**petB Cytochrome b6 in Glycine max [Q2PMQ5]**

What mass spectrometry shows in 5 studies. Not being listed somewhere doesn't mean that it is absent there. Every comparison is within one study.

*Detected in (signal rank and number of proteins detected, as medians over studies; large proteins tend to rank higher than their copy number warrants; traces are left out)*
leaf; no. 240 of 1800 (4 studies, 77 to 1000)
leaf (Glycine max with Tetranychus urticae); no. 210 of 840 (1 study)
root; no. 1200 of 5500 (1 study)

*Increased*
Tetranychus urticae infestation (21 days) vs not infested [leaves of soybean plants (Glycine max)]: 6.9× (n=3)